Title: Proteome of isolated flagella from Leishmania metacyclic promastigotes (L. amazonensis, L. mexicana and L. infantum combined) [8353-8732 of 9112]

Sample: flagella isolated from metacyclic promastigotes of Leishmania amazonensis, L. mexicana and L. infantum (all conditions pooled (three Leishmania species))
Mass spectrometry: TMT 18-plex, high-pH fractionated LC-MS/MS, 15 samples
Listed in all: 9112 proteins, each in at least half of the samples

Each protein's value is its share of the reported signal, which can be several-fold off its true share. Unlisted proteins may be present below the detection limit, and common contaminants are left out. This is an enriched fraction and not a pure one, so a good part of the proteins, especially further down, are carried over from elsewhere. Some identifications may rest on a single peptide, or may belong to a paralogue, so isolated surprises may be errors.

gene name,protein name,share (ppm)
LINF_340029900,Sec7_domain_containing_protein_-_putative,3.2
LDHU3_24.2230,SET_domain_containing_protein_putative/Pfam:PF008 56,3.2
LdCL_290030400,Uncharacterized protein,3.1
CUR178_03990,AAA+ ATPase domain-containing protein,3.1
LMXM_10_1140,RING-type E3 ubiquitin transferase,3.1
LMXM_34_3030,Protein-S-isoprenylcysteine O-methyltransferase,3.1
LINJ_03_0830,Uncharacterized protein,3.1
LINJ_31_1520,Uncharacterized protein,3.1
LBRM2904_27.1540,Eukaryotic_translation_initiation_factor_eIF-4E,3.1
LgM4147LRVhigh.26.01250.00640,ER membrane protein complex subunit 7 beta-sandwich domain-containing protein,3.1
JIQ42_04113,Cyclic nucleotide-binding domain-containing protein,3.1
LMXM_24_1570,RRM domain-containing protein,3.1
LMJF_28_0580,Putative mitogen-activated protein kinase,3.1
LDBPK_343650,F-box domain-containing protein,3.1
CGC20_34875,Cytochrome oxidase c subunit VIb family protein,3.1
LMXM_26_2040,PQ loop repeat family protein,3.1
LBRM2904_35.2310,Dynein light chain,3.1
GH5_05500,Cilia- and flagella-associated protein 53,3.1
LINJ_36_3150,Putative ATP-dependent RNA helicase,3.1
LgM4147LRVhigh.35.02230.00740,Mitogen-activated protein kinase,3.1
LdCL_220014200,Stealth protein CR3 conserved region 3 domain-containing protein,3.1
CGC20_10555,Protein kinase domain family protein,3.1
LSCM1_03675,Nuclear cap-binding protein subunit 2,3.1
LMXM_26_0730,Uncharacterized protein,3.1
LINJ_05_0540,Sm domain-containing protein,3.1
LdCL_320019700,Cleavage and polyadenylation specificity factor-like protein,3.1
LDBPK_050410,Tetratricopeptide repeat family protein,3.1
LDBPK_060690,Proteophosphoglycan ppg4,3.1
LdCL_240012600,FCP1 homology domain-containing protein,3.1
CGC20_21490,Protein kinase domain family protein,3.1
CGC20_25895,UBA-like domain family protein,3.1
CGC21_3835,LSM domain family protein,3.1
LINJ_30_3730,Uncharacterized protein,3.1
LMXM_34_3360,DUF2428 domain-containing protein,3.1
LMJF_24_2110,Hydroxymethylglutaryl-coenzyme A synthase N-terminal domain-containing protein,3.1
LDBPK_140440,"mRNA capping enzyme, beta chain, putative",3.1
LSCM4_06768,Separase,3.1
LMXM_28_0360,Putative ubiquitin activating enzyme,3.1
GH5_07518,Bacterial transferase hexapeptide (Six repeats),3.1
LMJF_35_3380,Cap-specific mRNA (nucleoside-2'-O-)-methyltransferase,3.1
LMXM_36_5680,Uncharacterized protein,3.1
LMXM_08_29_0490,Uncharacterized protein,3.1
LMJF_32_1940,Putative heat shock protein-like protein,3.1
LMXM_01_0020,Nocturnin,3.1
GH5_00434,Uncharacterized protein,3.1
LMXM_36_4720,Methionine synthase reductase,3.1
CGC20_14655,Elongation factor Tu GTP binding domain family protein,3.1
LBRM2904_33.1520,Hypothetical_protein,3.1
LDBPK_211400,Uncharacterized protein,3.1
LMXM_29_2050,Ferric reductase transmembrane protein-like protein,3.1
LDBPK_080200,Integral membrane protein,3.1
CGC20_34165,Hypothetical_protein_conserved,3
CGC20_25745,Intergrin alpha chain protein,3
LMXM_33_0370,Conserved oligomeric Golgi complex subunit 6,3
GH5_04157,Coatomer subunit gamma,3
LMXM_24_0870,GOLD domain-containing protein,3
LMXM_12_0110,Kinesin,3
CGC21_10395,Ribosomal protein S4,3
LSCM4_07134,NUP-1 protein,3
LMXM_36_4410,Uncharacterized protein,3
LDBPK_282960,"Heat-shock protein hsp70, putative",3
LgM4147LRVhigh.19.00720.00140,"Aminopeptidase, putative,metallo-peptidase, Clan MG, Family M24",3
LSCM1_00103,Intraflagellar transport protein 122 homolog,3
LSCM1_07551,CHASE domain-containing protein,3
CGC21_27910,Hsp90 family protein,3
LMJF_14_0625,Zinc finger LSD1-type domain-containing protein,3
CGC21_21785,Uncharacterized protein,3
LMXM_36_5600,Uncharacterized protein,3
LMXM_36_6520,NUC153 domain-containing protein,3
LMJF_29_2560,Uncharacterized protein,3
LMJF_30_3390,Putative CAS/CSE/importin domain protein,3
LMJF_27_0490,Putative calpain-like cysteine peptidase,3
CGC20_25965,SNF2 N-terminal domain family protein,3
LMXM_36_3810,Aminomethyltransferase,3
CGC21_24660,Kinesin motor domain family protein,3
LINF_320013600,Repressor_of_differentiation_kinase_1_-_putative,3
LBRM2904_14.1530,Vacuolar_14_Fab1-binding_region /Vacuolar_protein_14_C-terminal_Fig4p_binding,3
GH5_07042,Uncharacterized protein,3
LSCM4_04582,PH-like domain-containing protein,3
LMXM_34_3040,NADH dehydrogenase [ubiquinone] 1 alpha subcomplex subunit 12,3
LDBPK_071290,Transmembrane protein,3
LMJF_07_0160,non-specific serine/threonine protein kinase,3
LDBPK_130250,Hypothetical_protein_conserved,3
LINF_340049800,Hypothetical_protein_-_conserved,3
LtaPh_3214600,G5-interacting protein,3
LDHU3_34.4590,Cytosolic carboxypeptidase-like protein 5,3
CGC20_24560,adenylate cyclase,3
CGC20_5400,"Sedlin, N-terminal conserved region family protein",3
A0A7D5AP40,Leishmanolysin,3
LMXM_07_0610,Nucleoplasmin-like domain-containing protein,3
LMJF_36_0770,Uncharacterized protein,3
LBRM2904_34.1240,Thioredoxin,3
LMXM_36_1490,Uncharacterized protein,3
LINJ_33_1720,Uncharacterized protein,3
LINF_260017800,Hypothetical_protein_-_conserved,3
LINJ_35_0480,Protein_kinase_-_putative,3
LINF_280029600,DNA topoisomerase 2,3
LMXM_22_0920,EF-hand domain-containing protein,2.9
LSCM1_00313,Succinate--CoA ligase,2.9
LMXM_30_2420,Uncharacterized protein,2.9
LSCM1_07353,Protein kinase domain-containing protein,2.9
LPMP_344260,TAX-1 flagellar protein-like protein,2.9
LDBPK_050420,"Dynein-light chain-protein, putative",2.9
LDBPK_352030,"Ankyrin repeat protein, putative",2.9
CUR178_05799,Enkurin domain-containing protein,2.9
LMXM_26_0220,Lipid droplet-associated hydrolase,2.9
LDBPK_210670,ATP-dependent RNA helicase,2.9
LMXM_32_1305,Pre-mRNA-splicing factor CWC15,2.9
LINF_310009300,Calpain-like_protein_-_putative,2.9
LMXM_36_6510,Cop9 signalosome complex subunit,2.9
LMXM_08_29_1380,Uncharacterized protein,2.9
LINF_280025000,Putative_methyltransferase_-_putative,2.9
LINF_210009400,Ubiquitin carboxyl-terminal hydrolase,2.9
LMXM_34_5300,Uncharacterized protein,2.9
GH5_02300,Calcium-transporting ATPase,2.9
LMXM_15_1345,Uncharacterized protein,2.9
LMXM_28_0650,Uncharacterized protein,2.9
LtaPh_3402100,Proteophosphoglycan ppg4,2.9
LdCL_210006800,Uncharacterized protein,2.9
LMXM_34_0830,NADH-dependent fumarate reductase-like protein,2.9
LINF_230008900,Hypothetical_protein_-_conserved,2.9
LSCM1_02529,HIG1 domain-containing protein,2.9
LMXM_26_2530,Serine/threonine-protein phosphatase,2.9
CGC21_27530,Uncharacterized protein,2.9
CUR178_04653,Uncharacterized protein,2.9
LMXM_30_0130,Flagellum transition zone component,2.9
LMXM_23_0900,Uncharacterized protein,2.9
LSCM4_07164,Paraflagellar rod component,2.9
LMXM_22_1660,Spindle pole body component,2.9
LMJF_31_0690,C2 domain-containing protein,2.9
LdCL_290033100,Doublecortin domain-containing protein,2.9
LINF_300005000,Hypothetical_protein,2.9
LMXM_22_0310,Carnitine palmitoyltransferase-like protein,2.9
CGC20_15185,CCHC-type domain-containing protein,2.9
LMXM_08_29_0330,Arf-GAP domain-containing protein,2.9
GH5_06878,Dehydrogenase-like protein,2.9
LMXM_36_6740,Uncharacterized protein,2.9
LtaPh_3658000,DUF3456 domain-containing protein,2.9
LDBPK_320770,Outer_row_dynein-assembly_protein_7/GeneDB:LmjF.3 2.0730,2.9
LtaPh_3014400,"Abc transporter, putative",2.9
LINJ_31_0790,Uncharacterized protein,2.9
LMXM_23_1190,Ribosomal protein S9,2.9
LMXM_36_6130,Kinesin,2.9
LDHU3_26.2100,Sphingolipid_Delta4-desaturase_(DES)/Fatty_acid_d esaturase_putative/Pfam:PF08557/Pfam:PF00487,2.8
LMXM_33_0980,Amastin-like protein,2.8
LMJF_05_0200,G domain-containing protein,2.8
LMXM_31_1280,Putative RNA polymerase-like protein,2.8
CGC20_15240,DENN (AEX-3) domain family protein,2.8
LdCL_260009300,RNA uridylyltransferase,2.8
LDHU3_17.0750,Hypothetical_protein_conserved,2.8
LmxM_30_0960_1,Sodium stibogluconate resistance protein,2.8
LMXM_36_1050,RNA editing complex protein MP61,2.8
LMJF_12_0360,GST N-terminal domain-containing protein,2.8
LINJ_30_1060,non-specific serine/threonine protein kinase,2.8
LDBPK_280830,Hypothetical_protein_conserved,2.8
LINF_160008000,Proteasome_26S_non-ATPase_subunit_9_-_putative,2.8
CGC21_19175,"ATG8/AUT7/APG8/PAZ2, putative",2.8
CGC21_38015,"Pumilio protein 6, putative",2.8
LSCM1_04327,RNA polymerase Rpb4/RPC9 core domain-containing protein,2.8
LSCM1_07546,Kinesin motor domain-containing protein,2.8
LtaPh_0509501,"CPSF A subunit region, putative",2.8
LMXM_08_0060,Putative phosphoglycerate mutase protein,2.8
LMXM_32_1310,"Expression-site associated gene (ESAG3),putative",2.8
JIQ42_05268,Uncharacterized protein,2.8
TTA1,Putative GPI transamidase component Tta1,2.8
PGKC,"Phosphoglycerate kinase, glycosomal",2.8
LMXM_01_0720,Sister chromatid cohesion protein,2.8
CGC21_2515,Uncharacterized protein,2.8
LMXM_31_0990,Uncharacterized protein,2.8
LMXM_32_1890,Uncharacterized protein,2.8
LPMP_250210,WD repeat-containing protein 19,2.8
LMXM_32_1190,Uncharacterized protein,2.8
LMXM_24_1960,Uncharacterized protein,2.8
LINF_360023700,Conserved oligomeric Golgi complex subunit 3,2.8
LPMP_231470,"Dynein heavy chain, putative",2.8
LMXM_33_3680,50S ribosomal protein L13-like protein,2.8
LMJF_34_0740,CCAAT-binding factor domain-containing protein,2.8
LINJ_34_1320,Inositol polyphosphate-related phosphatase domain-containing protein,2.8
LMXM_27_1560,Putative diacylglycerol acyltransferase,2.8
LMXM_20_1240,Raptor N-terminal CASPase-like domain-containing protein,2.8
NTPDase1,NTPDase 1,2.7
LBRM2904_20.3310,Cytosolic carboxypeptidase-like protein 5,2.7
LINJ_27_0960,EXPERA domain-containing protein,2.7
LMXM_21_0510,Uncharacterized protein,2.7
LSCM1_03146,P450 reductase,2.7
LMXM_13_1140,AB hydrolase-1 domain-containing protein,2.7
LMXM_10_1060,Uncharacterized protein,2.7
LdCL_120020400,Puromycin-sensitive aminopeptidase-like protein,2.7
LINF_350008200,Ankyrin_repeats_(3_copies)/Ankyrin_repeat_-_putative,2.7
LdCL_320034600,Uncharacterized protein,2.7
CGC20_22185,CULT domain-containing protein,2.7
CGC21_32050,C2H2-type domain-containing protein,2.7
LINF_310038400,non-specific serine/threonine protein kinase,2.7
JIQ42_08245,Integral membrane protein,2.7
LMXM_29_2950,Phosphoinositide phospholipase C,2.7
LSCM1_04193,HEAT repeat-containing protein 1,2.7
LMJF_16_1100,200 kDa antigen p200,2.7
CGC20_28190,Vacuolar protein sorting-associated protein 26 family protein,2.7
LMXM_24_0110,Cap-specific mRNA (nucleoside-2'-O-)-methyltransferase,2.7
LMXM_25_1050,ferroxidase,2.7
LSCM1_03744,USP domain-containing protein,2.7
LSCM1_01574,Uncharacterized protein,2.7
CGC20_1030,"Acyl-CoA dehydrogenase, N-terminal domain family protein",2.7
LINF_340027100,Dual_specificity_protein_phosphatase_-_putative,2.7
LMJF_30_3620,Uncharacterized protein,2.7
LINF_320007200,Histone_chaperone_Rttp106-like_-_putative,2.7
LMXM_23_1110,Stealth protein CR2 conserved region 2 domain-containing protein,2.7
LMJF_36_1380,Uncharacterized protein,2.7
LMJF_14_0210,CCDC113/CCDC96 coiled-coil domain-containing protein,2.7
LMXM_19_1250,Peroxin-12,2.7
LtaPh_2923800,Pyrroline-5-carboxylate reductase catalytic N-terminal domain-containing protein,2.7
LMXM_24_1530,DNA 3'-5' helicase,2.7
LMXM_08_29_0280,D-lactate dehydrogenase (cytochrome),2.7
LMXM_31_2270,Membrane associated protein-like protein,2.7
LSCM1_06414,Uncharacterized protein,2.7
LMXM_26_1370,Guanine nucleotide-binding protein-like 1,2.7
LtaPh_3221700,DUF3456 domain-containing protein,2.7
CGC21_29565,gamma-glutamylcyclotransferase,2.7
JIQ42_06905,Uncharacterized protein,2.7
CUR178_04148,ADP ribosylation factor 3,2.7
LtaPh_0908200,Transmembrane protein,2.7
CGC20_12800,"40S ribosomal protein S17, putative",2.6
LMXM_34_3240,Uncharacterized protein,2.6
LMXM_24_0820,Putative inositol polyphosphate phosphatase,2.6
CUR178_05743,Kinesin motor domain-containing protein,2.6
LPMP_292820,Ribonuclease inhibitor-like protein,2.6
LMXM_27_2070,Transmembrane protein,2.6
LdCL_260017700,BRCT domain-containing protein,2.6
LtaPh_2826900,Coatomer subunit gamma,2.6
LMXM_34_2880,Trafficking protein particle complex subunit,2.6
LSCM1_01240,Membrane-trafficking protein,2.6
LINF_170018200,3-oxo-5-alpha-steroid_4-dehydrogenase-like_protein,2.6
LtaPh_1402500,VWFA domain-containing protein,2.6
LINF_140017300,Kinesin_K39_-_putative,2.6
LDBPK_271710,"Glycosomal phosphoenolpyruvate carboxykinase, putative",2.6
LMXM_25_0700,Uncharacterized protein,2.6
LSCM1_00178,"Succinate-semialdehyde dehydrogenase, mitochondrial",2.6
LINF_170022000,Rab-GTPase-TBC_domain_containing_protein_-_putative,2.6
LMXM_10_0980,Uncharacterized protein,2.6
CGC20_1835,Hypothetical_protein_conserved,2.6
LINJ_13_0260,Putative N-acetyltransferase subunit ARD1,2.6
LINF_340041600,Amidinotransferase_-_putative,2.6
LINJ_35_2620,Uncharacterized protein,2.6
LINJ_36_1020,Uncharacterized protein,2.6
LMJF_21_1650,Protein kinase domain-containing protein,2.6
LMXM_34_2780,Transporter-like protein,2.6
LINJ_04_0900,Uncharacterized protein,2.6
CGC20_14300,Uncharacterized protein,2.6
LtaPh_3203200,Intraflagellar transport protein 140,2.6
LBRM2904_08.1070,Repeat_of_uncharacterized_function_(DUF1126),2.6
LtaPh_3502600,Mitochondrial carrier protein,2.6
LINF_210008500,Hypothetical_protein_-_conserved,2.6
LDBPK_080520,"Ribose-phosphate pyrophosphokinase, putative",2.6
LMXM_16_0700,LysM domain-containing protein,2.6
CGC20_5970,Uncharacterized protein,2.6
LMXM_31_1430,B30.2/SPRY domain-containing protein,2.6
CGC20_25710,Hypothetical_protein_conserved,2.6
LDHU3_34.2480,Kinesin_putative/GeneDB:LmjF.34.1540,2.6
LMJF_27_0330,Translin-associated factor X-interacting protein 1 N-terminal domain-containing protein,2.6
LMXM_27_1265,Putative cation transporter,2.6
LMXM_21_0835,DUF4833 domain-containing protein,2.6
LMXM_24_0240,WD repeat protein,2.6
LMXM_31_0550,Uncharacterized protein,2.6
LMXM_24_1740,Aminomethyltransferase folate-binding domain-containing protein,2.6
LDHU3_36.8520,Hypothetical_protein_conserved,2.6
LMJF_22_0800,Uncharacterized protein,2.6
LMXM_17_0790,Serine/threonine-protein kinase PLK,2.6
LMXM_33_2485,Uncharacterized protein,2.6
LDBPK_171330,Integral membrane protein,2.6
LMJF_36_0480,Cytochrome-c oxidase,2.5
LMXM_31_3410,Dopey N-terminal domain-containing protein,2.5
LDHU3_15.0460,Hypothetical_protein_conserved,2.5
LMXM_12_0130,Protein kinase domain-containing protein,2.5
CGC20_31645,ATP-dependent RNA helicase,2.5
LMXM_09_0005,Ribosome biogenesis protein NSA1,2.5
LMXM_27_1170,Uncharacterized protein,2.5
LBRM2904_07.0200,Protein_kinase,2.5
LPMP_110820,EF-hand domain-containing protein,2.5
CGC20_26025,SNARE domain family protein,2.5
LMXM_12_0260,RNA helicase,2.5
LINF_220015700,Hypothetical_protein_-_conserved,2.5
LMXM_15_1400,Uncharacterized protein,2.5
tut3,RNA uridylyltransferase,2.5
LDBPK_060880,Integral membrane protein,2.5
LMXM_15_0990,Putative succinate dehydrogenase,2.5
LDBPK_331000,Guanine nucleotide-binding protein subunit beta-like protein,2.5
CGC20_33935,Elongation of fatty acids protein,2.5
LMXM_05_0190,C3H1-type domain-containing protein,2.5
GH5_05884,MYND-type domain-containing protein,2.5
CGC21_5110,DnaJ domain family protein,2.5
GH5_00616,CUE domain-containing protein,2.5
BN36_NA77270,Putative=60S ribosomal protein L37a,2.5
LDHU3_06.1320,WD_domain_G-beta_repeat_putative/Pfam:PF00400,2.5
LMJF_33_1350,60S ribosome subunit biogenesis protein NIP7 homolog,2.5
CGC20_38900,DnaJ domain family protein,2.5
LMXM_02_0390,Putative ubiquitin-conjugating enzyme e2,2.5
LMXM_32_1390,Uncharacterized protein,2.5
LMXM_25_1370,TAP42-like protein,2.5
CUR178_00289,N-acetyltransferase domain-containing protein,2.5
LSCM1_07388,Chorein N-terminal domain-containing protein,2.5
LSCM4_01142,GRIP domain-containing protein,2.5
LDBPK_010070,"BSD domain containing protein, putative",2.5
LMXM_36_4840,Leucine-rich repeat protein (LRRP),2.5
Q2PQD2,MPK10,2.5
LdCL_110009600,"Pumillio protein 10, putative",2.5
LMXM_15_1420,Putative mismatch repair protein MSH3,2.5
LMXM_32_2660,CCHC-type domain-containing protein,2.5
CUR178_03866,Pseudouridine synthase RsuA/RluA-like domain-containing protein,2.5
LMXM_13_0200,Fungal lipase-like domain-containing protein,2.5
CUR178_01781,Cleavage stimulation factor 50 kDa subunit,2.5
LMXM_31_1070,Sm protein G,2.5
LSCM4_03536,Succinate dehydrogenase flavoprotein subunit,2.5
LMXM_25_1890,Uncharacterized protein,2.5
LMXM_31_0240,Leucine-rich repeat protein,2.5
LINF_310038000,Inositol_polyphosphate_1-phosphatase_-_putative,2.5
LINJ_36_5860,NERD domain-containing protein,2.5
LMXM_27_0590,"Dynein assembly factor 3, axonemal",2.5
LMXM_18_1450,PAP-associated domain-containing protein,2.5
CGC20_33315,ATP-dependent RNA helicase,2.5
LMXM_02_0470,Protein kinase domain-containing protein,2.5
LINJ_36_4870,Peptidase S9 prolyl oligopeptidase catalytic domain-containing protein,2.4
LdCL_080006300,EF-hand domain-containing protein,2.4
LINJ_06_0380,C3H1-type domain-containing protein,2.4
LMXM_24_1230,Zinc finger PHD-type domain-containing protein,2.4
CGC20_31865,Uncharacterized protein,2.4
LdCL_070015100,Uncharacterized protein,2.4
LSCM1_07922,Transmembrane protein,2.4
LMJF_09_0060,Putative RNA-binding protein 5,2.4
LMXM_36_5320,GST C-terminal domain-containing protein,2.4
LdCL_350018500,Uncharacterized protein,2.4
LMJF_31_1120,GOLD domain-containing protein,2.4
LMJF_28_2880,Putative dynein heavy chain,2.4
LINF_080012400,Amastin-like_protein,2.4
LINJ_21_0040,Putative ring-box protein 1,2.4
LMJF_30_1540,Flavoprotein domain-containing protein,2.4
LDBPK_262100,Serine/threonine protein phosphatase-like protein,2.4
LDBPK_333050,Uncharacterized protein,2.4
LtaPh_2515400,Calpain family cysteine protease-like protein,2.4
LMXM_20_1740,HTH OST-type domain-containing protein,2.4
LBRM2904_10.0150,Hypothetical_protein,2.4
LSCM1_00245,Aminotransferase class I/classII domain-containing protein,2.4
A0A0R6YCC8,Putative glutamate 5-kinase,2.4
LtaPh_3135000,Uncharacterized protein,2.4
LMXM_27_2250,EMG1/NEP1 methyltransferase,2.4
LMXM_33_0290,FUZ/MON1/HPS1 second Longin domain-containing protein,2.4
JIQ42_02283,ubiquitinyl hydrolase 1,2.4
GH5_01275,Hsp70 family protein,2.4
LDBPK_262170,Flagellar attachment zone protein 1 conserved domain-containing protein,2.4
LMXM_14_0270,Sodium/calcium exchanger membrane region domain-containing protein,2.4
CGC21_14425,Uncharacterized protein,2.4
LtaPh_3621200,J domain-containing protein,2.4
LtaPh_3209600,ethanolamine-phosphate cytidylyltransferase,2.4
LINJ_29_2650,SAM-dependent MTase RsmB/NOP-type domain-containing protein,2.4
LgM4147LRVhigh.27.01411.00030,Uncharacterized protein,2.4
LMXM_31_3620,PH domain-containing protein,2.4
LINF_200005800,Hypothetical_protein_-_conserved,2.4
LBRM_35_0870,Uncharacterized protein,2.4
CGC21_14545,C2 domain family protein,2.4
LINF_330027300,Hypothetical_protein_-_conserved,2.4
CGC20_39335,Uncharacterized protein,2.4
LMXM_36_5950,Uncharacterized protein,2.4
LMXM_25_2000,NPHP4 Ig-like domain-containing protein,2.4
LBRM_20_5830,Putative ribosome biogenesis protein,2.4
CGC21_24090,"MYND finger/SET domain containing protein, putative",2.4
LMJF_13_1470,Uncharacterized protein,2.4
LINJ_35_1630,Uncharacterized protein,2.3
LMXM_08_29_2310,Enoyl-CoA hydratase/isomerase-like protein,2.3
CGC21_38090,Uncharacterized protein,2.3
LMXM_36_3900,Uncharacterized protein,2.3
LINF_270027600,Ribonucleoside-diphosphate_reductase_small_chain_-_putative,2.3
LDBPK_060240,Uncharacterized protein,2.3
LINF_230018700,Hydrophilic_acylated_surface_protein_b,2.3
LINF_220023100,Phosphoinositide phospholipase C,2.3
LMXM_32_0190,Uncharacterized protein,2.3
LINF_210021800,Hypothetical_protein_-_conserved,2.3
CGC21_13970,Uncharacterized protein,2.3
LMJF_24_2000,PCIF1 WW domain-containing protein,2.3
LgM4147LRVhigh.20.00800.00070,SET domain-containing protein,2.3
LPMP_250570,J domain-containing protein,2.3
LINJ_32_1700,Uncharacterized protein,2.3